## Sparus aurata Sushi domain-containing protein (A0A671VP38)

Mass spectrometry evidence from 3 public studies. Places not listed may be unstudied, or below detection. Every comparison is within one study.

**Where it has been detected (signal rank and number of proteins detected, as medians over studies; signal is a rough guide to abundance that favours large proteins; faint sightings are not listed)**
  liver | no. 850 of 1600 (1 study)
  skin mucus | no. 1800 of 3000 (1 study)

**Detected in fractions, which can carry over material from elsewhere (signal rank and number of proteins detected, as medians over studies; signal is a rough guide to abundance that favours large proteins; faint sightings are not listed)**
  blood plasma, depleted of abundant proteins | no. 54 of 210 (1 study)
  blood plasma, depleted of abundant proteins (Sparus aurata with Sparicotyle chrysophrii) | no. 61 of 210 (1 study)